# Chorismate synthase (LOC100282199) in Zea mays

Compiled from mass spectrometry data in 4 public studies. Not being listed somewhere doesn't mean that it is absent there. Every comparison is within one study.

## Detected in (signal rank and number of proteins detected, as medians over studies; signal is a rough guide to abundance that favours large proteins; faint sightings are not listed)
root (Zea mays with Herbaspirillum seropedicae) | #340 of 1000 (1 study)
root | #600 of 2200 (3 studies, 540 to 610)

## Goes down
low nitrogen (10% N) vs high nitrogen (100% N) — roots of popcorn inbred line P2 (high nitrogen use efficiency) at V6 stage — 2× (n=3)